## eef2l2 – Elongation factor 2 in Danio rerio

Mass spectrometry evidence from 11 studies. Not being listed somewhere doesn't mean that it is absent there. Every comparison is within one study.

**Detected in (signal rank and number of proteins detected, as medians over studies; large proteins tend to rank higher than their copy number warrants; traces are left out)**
PAC2 cells [#530 of 6400 (1 study)]
ventricle [#520 of 5000 (1 study)]
telencephalon [#230 of 700 (1 study)]
atrium [#680 of 5300 (1 study)]
embryo [#650 of 4600 (2 studies, 38 to 1300)]
tectum and habenula [#300 of 720 (1 study)]
larval trunk [#860 of 5700 (1 study)]
heart [#470 of 1200 (1 study)]
medulla oblongata [#340 of 580 (1 study)]
heart ventricle [#300 of 440 (1 study)]
larva [#710 of 1300 (1 study)]
sperm [#2300 of 4700 (1 study)]

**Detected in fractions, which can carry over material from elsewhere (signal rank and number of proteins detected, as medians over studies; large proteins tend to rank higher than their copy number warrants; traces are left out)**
skeletal muscle, mitochondria [#300 of 1100 (1 study)]

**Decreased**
zebrafish PAC2 embryonic cell line cultured cells; day 28 (late stationary phase) vs day 4 (early exponential phase): 1.8-fold (n=3)
zebrafish PAC2 embryonic cell line cultured cells; day 18 (early stationary phase) vs day 7 (mid-exponential phase): 2-fold (n=3)